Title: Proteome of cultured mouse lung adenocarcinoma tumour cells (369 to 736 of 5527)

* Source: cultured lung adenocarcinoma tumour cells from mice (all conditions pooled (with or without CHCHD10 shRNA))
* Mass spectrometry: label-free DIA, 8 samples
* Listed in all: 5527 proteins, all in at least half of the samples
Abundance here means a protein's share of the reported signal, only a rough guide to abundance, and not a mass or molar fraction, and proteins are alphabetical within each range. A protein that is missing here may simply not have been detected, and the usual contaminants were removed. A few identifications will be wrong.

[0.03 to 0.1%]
Gene,Protein name
Abce1,ATP-binding cassette sub-family E member 1
Aimp1,Aminoacyl tRNA synthase complex-interacting multifunctional protein 1
Aldh18a1,Delta-1-pyrroline-5-carboxylate synthase
Anxa6,Annexin A6
Arf4,ADP-ribosylation factor 4
Arpc1b,Actin-related protein 2/3 complex subunit 1B
Atp1a1,Sodium/potassium-transporting ATPase subunit alpha-1
Atp5pf,"ATP synthase peripheral stalk subunit F6, mitochondrial"
Atp5po,"ATP synthase peripheral stalk subunit OSCP, mitochondrial"
Bsg,Basigin
Bub3,Mitotic checkpoint protein BUB3
Cad,Multifunctional protein CAD
Calu,Calumenin
Cand1,Cullin-associated NEDD8-dissociated protein 1
Canx,Calnexin
Capg,Macrophage-capping protein
Capns1,Calpain small subunit 1
Capza2,F-actin-capping protein subunit alpha-2
Capzb,F-actin-capping protein subunit beta
Ccar2,Cell cycle and apoptosis regulator protein 2
Cd2ap,CD2-associated protein
Cers2,Ceramide synthase 2
Ckb,Creatine kinase B-type
Copa,Coatomer subunit alpha
Cotl1,Coactosin-like protein
Cox7a2,"Cytochrome c oxidase subunit 7A2, mitochondrial"
Cpsf7,Cleavage and polyadenylation specificity factor subunit 7
Cs,"Citrate synthase, mitochondrial"
Cse1l,Exportin-2
Cyb5a,Cytochrome b5
Dars1,"Aspartate--tRNA ligase, cytoplasmic"
Dbn1,Drebrin
Ddb1,DNA damage-binding protein 1
Ddx6,Probable ATP-dependent RNA helicase DDX6
Dek,Protein DEK
Dhx15,ATP-dependent RNA helicase DHX15
Dlst,"Dihydrolipoyllysine-residue succinyltransferase component of 2-oxoglutarate dehydrogenase complex, mitochondrial"
Dpysl2,Dihydropyrimidinase-related protein 2
Eftud2,116 kDa U5 small nuclear ribonucleoprotein component
Eif1,Eukaryotic translation initiation factor 1
Eif3b,Eukaryotic translation initiation factor 3 subunit B
Eif3c,Eukaryotic translation initiation factor 3 subunit C
Eif3e,Eukaryotic translation initiation factor 3 subunit E
Eif3j1/Eif3j2,Eukaryotic translation initiation factor 3 subunit J-A
Eif4b,Eukaryotic translation initiation factor 4B
Eif4h,Eukaryotic translation initiation factor 4H
Elob,Elongin-B
Esd,S-formylglutathione hydrolase
Etfa,"Electron transfer flavoprotein subunit alpha, mitochondrial"
Fabp5,Fatty acid-binding protein 5
Fdps,Farnesyl pyrophosphate synthase
Fkbp2,Peptidyl-prolyl cis-trans isomerase FKBP2
Fkbp3,Peptidyl-prolyl cis-trans isomerase FKBP3
Fundc2,FUN14 domain-containing protein 2
G3bp2,Ras GTPase-activating protein-binding protein 2
Galk1,Galactokinase
Gmps,GMP synthase [glutamine-hydrolyzing]
Gnb2,Guanine nucleotide-binding protein G(I)/G(S)/G(T) subunit beta-2
Grk2,Beta-adrenergic receptor kinase 1
Grpel1,"GrpE protein homolog 1, mitochondrial"
Gstp1,Glutathione S-transferase P 1
Hcfc1,Host cell factor 1
Hk1,Hexokinase-1
Hprt1,Hypoxanthine-guanine phosphoribosyltransferase
Hyou1,Hypoxia up-regulated protein 1
Iars1,"Isoleucine--tRNA ligase, cytoplasmic"
Idh2,"Isocitrate dehydrogenase [NADP], mitochondrial"
Ipo5,Importin-5
Itga2,Integrin alpha-2
Itgb1,Integrin beta-1
Jpt2,Jupiter microtubule associated homolog 2
Khdrbs1,"KH domain-containing, RNA-binding, signal transduction-associated protein 1"
Lap3,Cytosol aminopeptidase
Lrpprc,"Leucine-rich PPR motif-containing protein, mitochondrial"
Lyar,Cell growth-regulating nucleolar protein
Magoh,Protein mago nashi homolog
Manf,Mesencephalic astrocyte-derived neurotrophic factor
Mars1,"Methionine--tRNA ligase, cytoplasmic"
Mat2a,S-adenosylmethionine synthase isoform type-2
Mcm3,DNA replication licensing factor MCM3
Mcm6,DNA replication licensing factor MCM6
Mrpl18,Large ribosomal subunit protein uL18m
Mrps21,Small ribosomal subunit protein bS21m
Mtap,S-methyl-5'-thioadenosine phosphorylase
Myef2,Myelin expression factor 2
Nop2,28S rRNA (cytosine-C(5))-methyltransferase
Nop56,Nucleolar protein 56
Nop58,Nucleolar protein 58
Nsfl1c,NSFL1 cofactor p47
Nudt21,Cleavage and polyadenylation specificity factor subunit 5
Ola1,Obg-like ATPase 1
P4hb,Protein disulfide-isomerase
Pacsin2,Protein kinase C and casein kinase substrate in neurons protein 2
Pafah1b1,Platelet-activating factor acetylhydrolase IB subunit beta
Pdap1,28 kDa heat- and acid-stable phosphoprotein
Pdcd6ip,Programmed cell death 6-interacting protein
Pfdn2,Prefoldin subunit 2
Pfkl,"ATP-dependent 6-phosphofructokinase, liver type"
Pitpna,Phosphatidylinositol transfer protein alpha isoform
Plin3,Perilipin-3
Pnp,Purine nucleoside phosphorylase
Pon2,Serum paraoxonase/arylesterase 2
Ppm1a,Protein phosphatase 1A
Ppp1ca,Serine/threonine-protein phosphatase PP1-alpha catalytic subunit
Ppp2r1a,Serine/threonine-protein phosphatase 2A 65 kDa regulatory subunit A alpha isoform
Psma6,Proteasome subunit alpha type-6
Psmb5,Proteasome subunit beta type-5
Psmb6,Proteasome subunit beta type-6
Psmc2,26S proteasome regulatory subunit 7
Psmc4,26S proteasome regulatory subunit 6B
Psmc6,26S proteasome regulatory subunit 10B
Psmd11,26S proteasome non-ATPase regulatory subunit 11
Psmd14,26S proteasome non-ATPase regulatory subunit 14
Pycr3,Pyrroline-5-carboxylate reductase 3
Rad23b,UV excision repair protein RAD23 homolog B
Raly,RNA-binding protein Raly
Rangap1,Ran GTPase-activating protein 1
Rbbp4,Histone-binding protein RBBP4
Rbm39,RNA-binding protein 39
Rcc2,Protein RCC2
Rdx,Radixin
Rpl15,Large ribosomal subunit protein eL15
Rpl21,Large ribosomal subunit protein eL21
Rpl35,Large ribosomal subunit protein uL29
Rpl35a,Large ribosomal subunit protein eL33
Rps18,Small ribosomal subunit protein uS13
Rps24,Small ribosomal subunit protein eS24
Rps26,Small ribosomal subunit protein eS26
Rps27l,Small ribosomal subunit protein eS27-like
Rps7,Small ribosomal subunit protein eS7
Rrbp1,Ribosome-binding protein 1
Rrp1b,Ribosomal RNA processing protein 1 homolog B
Rsl1d1,Ribosomal L1 domain-containing protein 1
Ruvbl2,RuvB-like 2
Safb2,Scaffold attachment factor B2
Sco2,"Protein SCO2 homolog, mitochondrial"
Sec23a,Protein transport protein Sec23A
Sf3b1,Splicing factor 3B subunit 1
Skp1,S-phase kinase-associated protein 1
Slc25a3,Solute carrier family 25 member 3
Snrpa,U1 small nuclear ribonucleoprotein A
Snrpa1,U2 small nuclear ribonucleoprotein A'
Snrpd3,Small nuclear ribonucleoprotein Sm D3
Sptbn1,"Spectrin beta chain, non-erythrocytic 1"
Srrm2,Serine/arginine repetitive matrix protein 2
Syncrip,Heterogeneous nuclear ribonucleoprotein Q
Taldo1,Transaldolase
Tanc1,Protein TANC1
Tars1,"Threonine--tRNA ligase 1, cytoplasmic"
Tes,Testin
Tgm2,Protein-glutamine gamma-glutamyltransferase 2
Tln1,Talin-1
Tmsb4x,Thymosin beta-4
Tnpo1,Transportin-1
Tpd52l2,Tumor protein D54
Trmt112,Multifunctional methyltransferase subunit TRM112-like protein
Tufm,"Elongation factor Tu, mitochondrial"
Ube2v2,Ubiquitin-conjugating enzyme E2 variant 2
Ubqln1,Ubiquilin-1
Ubxn1,UBX domain-containing protein 1
Uqcrc2,"Cytochrome b-c1 complex subunit 2, mitochondrial"
Usp5,Ubiquitin carboxyl-terminal hydrolase 5
Vamp8,Vesicle-associated membrane protein 8
Vapb,Vesicle-associated membrane protein-associated protein B
Vdac1,Non-selective voltage-gated ion channel VDAC1
Vdac2,Non-selective voltage-gated ion channel VDAC2
Vps18,Vacuolar protein sorting-associated protein 18 homolog
Vps35,Vacuolar protein sorting-associated protein 35
Vrk1,Serine/threonine-protein kinase VRK1
Znf207,BUB3-interacting and GLEBS motif-containing protein ZNF207

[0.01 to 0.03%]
Gene,Protein name
Abcf1,ATP-binding cassette sub-family F member 1
Abcf2,ATP-binding cassette sub-family F member 2
Acadl,"Long-chain specific acyl-CoA dehydrogenase, mitochondrial"
Acly,ATP-citrate synthase
Acot7,Cytosolic acyl coenzyme A thioester hydrolase
Acp1,Low molecular weight phosphotyrosine protein phosphatase
Acp6,Lysophosphatidic acid phosphatase type 6
Acsl4,Long-chain-fatty-acid--CoA ligase 4
Acsl5,Long-chain-fatty-acid--CoA ligase 5
Adissp,Adipose-secreted signaling protein
Ahcyl1,S-adenosylhomocysteine hydrolase-like protein 1
Akr1b8,Aldose reductase-related protein 2
Aldh9a1,4-trimethylaminobutyraldehyde dehydrogenase
Anxa11,Annexin A11
Ap2b1,AP-2 complex subunit beta
Arhgap1,Rho GTPase-activating protein 1
Arpc2,Actin-related protein 2/3 complex subunit 2
Asns,Asparagine synthetase [glutamine-hydrolyzing]
Atox1,Copper transport protein ATOX1
Atp5f1d,"ATP synthase F(1) complex subunit delta, mitochondrial"
Atp5me,"ATP synthase F(0) complex subunit e, mitochondrial"
Bcap31,B-cell receptor-associated protein 31
Bclaf1,Bcl-2-associated transcription factor 1
Blvrb,Flavin reductase (NADPH)
Bzw1,eIF5-mimic protein 2
Capn2,Calpain-2 catalytic subunit
Casp8,Caspase-8
Cat,Catalase
Cdc42,Cell division control protein 42 homolog
Chordc1,Cysteine and histidine-rich domain-containing protein 1
Ckap4,Cytoskeleton-associated protein 4
Clint1,Clathrin interactor 1
Cnbp,CCHC-type zinc finger nucleic acid binding protein
Cox4i1,"Cytochrome c oxidase subunit 4 isoform 1, mitochondrial"
Ctdspl2,CTD small phosphatase-like protein 2
Ctnna1,Catenin alpha-1
Ctsb,Cathepsin B
Cyc1,"Cytochrome c1, heme protein, mitochondrial"
Ddx17,Probable ATP-dependent RNA helicase DDX17
Ddx18,ATP-dependent RNA helicase DDX18
Ddx3x,ATP-dependent RNA helicase DDX3X
Ddx3y,ATP-dependent RNA helicase DDX3Y
Ddx54,ATP-dependent RNA helicase DDX54
Dnajc10,DnaJ homolog subfamily C member 10
Dnmt1,DNA (cytosine-5)-methyltransferase 1
Dpp3,Dipeptidyl peptidase 3
Drg1,Developmentally-regulated GTP-binding protein 1
Dync1h1,Cytoplasmic dynein 1 heavy chain 1
Dynll1/Dynll2,"Dynein light chain 1, cytoplasmic"
Echs1,"Enoyl-CoA hydratase, mitochondrial"
Eci1,"Enoyl-CoA delta isomerase 1, mitochondrial"
Ehd1,EH domain-containing protein 1
Ehd2,EH domain-containing protein 2
Ehd4,EH domain-containing protein 4
Eif1ax,"Eukaryotic translation initiation factor 1A, X-chromosomal"
Eif2a,Eukaryotic translation initiation factor 2A
Eif3h,Eukaryotic translation initiation factor 3 subunit H
Eif3i,Eukaryotic translation initiation factor 3 subunit I
Eif4e,Eukaryotic translation initiation factor 4E
Epm2aip1,EPM2A-interacting protein 1
FAM120A,Constitutive coactivator of PPAR-gamma-like protein 1
Fh,"Fumarate hydratase, mitochondrial"
Fip1l1,Pre-mRNA 3'-end-processing factor FIP1
G3bp1,Ras GTPase-activating protein-binding protein 1
Gart,Trifunctional purine biosynthetic protein adenosine-3
Gcat,"2-amino-3-ketobutyrate coenzyme A ligase, mitochondrial"
Get3,ATPase GET3
Glud1,"Glutamate dehydrogenase 1, mitochondrial"
Gnas,Guanine nucleotide-binding protein G(s) subunit alpha isoforms XLas
Gpd2,"Glycerol-3-phosphate dehydrogenase, mitochondrial"
Gspt1,Eukaryotic peptide chain release factor GTP-binding subunit ERF3A
Gsta4,Glutathione S-transferase A4
H1-5,Histone H1.5
Haus7,HAUS augmin-like complex subunit 7
Hdac2,Histone deacetylase 2
Hdgf,Hepatoma-derived growth factor
Hk2,Hexokinase-2
Hnrnpl,Heterogeneous nuclear ribonucleoprotein L
Hnrnpul2,Heterogeneous nuclear ribonucleoprotein U-like protein 2
Hsd17b10,3-hydroxyacyl-CoA dehydrogenase type-2
Hsd17b12,Very-long-chain 3-oxoacyl-CoA reductase
Hsd17b4,Peroxisomal multifunctional enzyme type 2
Hspa4l,Heat shock 70 kDa protein 4L
Igf2bp1,Insulin-like growth factor 2 mRNA-binding protein 1
Ilf2,Interleukin enhancer-binding factor 2
Immt,MICOS complex subunit Mic60
Ipo7,Importin-7
Lamb1,Laminin subunit beta-1
Larp1,La-related protein 1
Lars1,"Leucine--tRNA ligase, cytoplasmic"
Lbr,Delta(14)-sterol reductase LBR
Lsm4,U6 snRNA-associated Sm-like protein LSm4
Luc7l3,Luc7-like protein 3
Mapk14,Mitogen-activated protein kinase 14
Mcm4,DNA replication licensing factor MCM4
Med14,Mediator of RNA polymerase II transcription subunit 14
Mettl13,eEF1A lysine and N-terminal methyltransferase
Mov10,Putative helicase MOV-10
Mrps6,Small ribosomal subunit protein bS6m
Msh2,DNA mismatch repair protein Msh2
Msh6,DNA mismatch repair protein Msh6
Mtch2,Mitochondrial carrier homolog 2
Mtpn,Myotrophin
Mydgf,Myeloid-derived growth factor
Myg1,MYG1 exonuclease
Myl3,Myosin light chain 3
Nmral1,NmrA-like family domain-containing protein 1
Numa1,Nuclear mitotic apparatus protein 1
Oat,"Ornithine aminotransferase, mitochondrial"
Oxct1,"Succinyl-CoA:3-ketoacid coenzyme A transferase 1, mitochondrial"
Pdha1,"Pyruvate dehydrogenase E1 component subunit alpha, somatic form, mitochondrial"
Pelp1,"Proline-, glutamic acid- and leucine-rich protein 1"
Pitpnb,Phosphatidylinositol transfer protein beta isoform
Plaa,Phospholipase A-2-activating protein
Pnn,Pinin
Ppa1,Inorganic pyrophosphatase
Ppp1r11,E3 ubiquitin-protein ligase PPP1R11
Ppp1r12a,Protein phosphatase 1 regulatory subunit 12A
Ppp2r2a,Serine/threonine-protein phosphatase 2A 55 kDa regulatory subunit B alpha isoform
Prpf39,Pre-mRNA-processing factor 39
Prps1,Ribose-phosphate pyrophosphokinase 1
Prpsap1,Phosphoribosyl pyrophosphate synthase-associated protein 1
Psap,Prosaposin
Psmc3,26S proteasome regulatory subunit 6A
Psmd1,26S proteasome non-ATPase regulatory subunit 1
Psmd2,26S proteasome non-ATPase regulatory subunit 2
Psmd3,26S proteasome non-ATPase regulatory subunit 3
Psmd6,26S proteasome non-ATPase regulatory subunit 6
Psme1,Proteasome activator complex subunit 1
Psme2,Proteasome activator complex subunit 2
Psph,Phosphoserine phosphatase
Q9D937,Uncharacterized protein C11orf98 homolog
Qdpr,Dihydropteridine reductase
Rab14,Ras-related protein Rab-14
Rab5c,Ras-related protein Rab-5C
Rab7a,Ras-related protein Rab-7a
Ranbp2,E3 SUMO-protein ligase RanBP2
Rap1b,Ras-related protein Rap-1b
Rars1,"Arginine--tRNA ligase, cytoplasmic"
Rbm25,RNA-binding protein 25
Rbpms,RNA-binding protein with multiple splicing
Rnh1,Ribonuclease inhibitor
Rpl10,Large ribosomal subunit protein uL16
Rpl31,Large ribosomal subunit protein eL31
Rps10,Small ribosomal subunit protein eS10
Rps21,Small ribosomal subunit protein eS21
Rps29,Small ribosomal subunit protein uS14
Rrm1,Ribonucleoside-diphosphate reductase large subunit
Rtcb,RNA-splicing ligase RtcB homolog
Rtn3,Reticulon-3
Ruvbl1,RuvB-like 1
Sars1,"Serine--tRNA ligase, cytoplasmic"
Septin11,Septin-11
Septin7,Septin-7
Septin8,Septin-8
Sf3a1,Splicing factor 3A subunit 1
Sf3a2,Splicing factor 3A subunit 2
Sf3b2,Splicing factor 3B subunit 2
Sh3bgrl,Adapter Sh3bgrl
Sh3bgrl3,SH3 domain-binding glutamic acid-rich-like protein 3
Slc16a1,Monocarboxylate transporter 1
Smc3,Structural maintenance of chromosomes protein 3
Smu1,WD40 repeat-containing protein SMU1
Snd1,Staphylococcal nuclease domain-containing protein 1
Snrnp70,U1 small nuclear ribonucleoprotein 70 kDa
Snrpc,U1 small nuclear ribonucleoprotein C
Snrpd1,Small nuclear ribonucleoprotein Sm D1
Snrpf,Small nuclear ribonucleoprotein F
Snx1,Sorting nexin-1
Srsf6,Serine/arginine-rich splicing factor 6
Srsf9,Serine/arginine-rich splicing factor 9
Strap,Serine-threonine kinase receptor-associated protein
Sub1,Activated RNA polymerase II transcriptional coactivator p15
Suclg2,"Succinate--CoA ligase [GDP-forming] subunit beta, mitochondrial"
Sugt1,Protein SGT1 homolog
Surf4,Surfeit locus protein 4
Tcof1,Treacle protein
Thop1,Thimet oligopeptidase
Thrap3,Thyroid hormone receptor-associated protein 3
Timm13,Mitochondrial import inner membrane translocase subunit Tim13
Tmed9,Transmembrane emp24 domain-containing protein 9
Top1,DNA topoisomerase 1
Top2a,DNA topoisomerase 2-alpha
Twf1,Twinfilin-1
Txnrd1,"Thioredoxin reductase 1, cytoplasmic"
Uba6,Ubiquitin-like modifier-activating enzyme 6
Ubap2l,Ubiquitin-associated protein 2-like
Ubqln2,Ubiquilin-2
Uggt1,UDP-glucose:glycoprotein glucosyltransferase 1
Umps,Uridine 5'-monophosphate synthase
Uqcrc1,"Cytochrome b-c1 complex subunit 1, mitochondrial"
Vapa,Vesicle-associated membrane protein-associated protein A
Vcl,Vinculin
Vps26a,Vacuolar protein sorting-associated protein 26A
Vps29,Vacuolar protein sorting-associated protein 29
Wasl,Actin nucleation-promoting factor WASL
Wdr19,WD repeat-containing protein 19
Znf622,Cytoplasmic 60S subunit biogenesis factor ZNF622